Homo sapiens LTB Lymphotoxin-beta

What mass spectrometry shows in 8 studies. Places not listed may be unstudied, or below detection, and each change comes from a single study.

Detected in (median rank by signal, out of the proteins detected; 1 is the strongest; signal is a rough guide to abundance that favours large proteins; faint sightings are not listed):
• NT2-D1 cells; #500 of 5000 (1 study)
• CD4+ CAR-T cells; #1200 of 5100 (1 study)
• CD8+ CAR-T cells; #1900 of 6400 (1 study)
• CD4+ T cells; #3100 of 7700 (2 studies, 2100 to 4100)

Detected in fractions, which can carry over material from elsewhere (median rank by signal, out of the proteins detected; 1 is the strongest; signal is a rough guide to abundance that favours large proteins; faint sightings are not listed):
• BJAB cells, cell surface; #160 of 940 (1 study)

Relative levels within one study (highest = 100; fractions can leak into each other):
• TALL-104 cells 100, HPB-ALL cells 48, MOLT-13 cells 46, KOPN-8 cells 40, down to MOLT-14 cells 6

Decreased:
• 100 U interferon-beta vs vehicle at time point 6 — primary human CD4 T cells — 2.1-fold (n=4)
• TGF-β for 48 h (samples labelled tgfb_1ug) vs untreated — primary human kidney proximal tubular epithelial cells (hTECs) expanded in culture — 1.3-fold (n=3)
• TGF-β for 48 h (samples labelled tgfb_2ug) vs untreated — primary human kidney proximal tubular epithelial cells (hTECs) expanded in culture — 1.3-fold (n=3)

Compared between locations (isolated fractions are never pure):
• membrane/organelle fraction vs cytosol, resting cells — Homo sapiens CD4+ T cells — 1.7-fold higher (n=3)